Title: Mus musculus Transmembrane protein 151B (Tmem151b)

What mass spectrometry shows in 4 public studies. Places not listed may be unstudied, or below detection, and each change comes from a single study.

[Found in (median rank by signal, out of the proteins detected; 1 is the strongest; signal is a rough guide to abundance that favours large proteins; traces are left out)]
* gonadal white adipocytes	rank 1900 of 7600 (1 study)
* primary neurons	rank 5100 of 9200 (1 study)
* cerebral cortex	rank 5100 of 8600 (1 study)
* MIN6 cells	rank 5600 of 8300 (1 study)